## LMXM_33_1090 (Dihydroxyacetonephosphate acetyltransferase) in Leishmania mexicana

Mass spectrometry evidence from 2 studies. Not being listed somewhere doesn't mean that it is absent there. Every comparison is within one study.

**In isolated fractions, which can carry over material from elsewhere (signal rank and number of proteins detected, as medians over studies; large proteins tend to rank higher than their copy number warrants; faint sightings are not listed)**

• metacyclic promastigotes, flagella (Leishmania amazonensis with Leishmania mexicana with Leishmania infantum) [rank 2200 of 9100 (1 study)]

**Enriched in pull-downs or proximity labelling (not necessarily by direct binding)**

• probe 1 pull-down vs DMSO no-probe control, in live Leishmania mexicana promastigotes, streptavidin pull-down after click-chemistry labelling: 3.2-fold (n=2)
• probe 2 pull-down vs DMSO no-probe control, in live Leishmania mexicana promastigotes, streptavidin pull-down after click-chemistry labelling: 3.1-fold (n=2)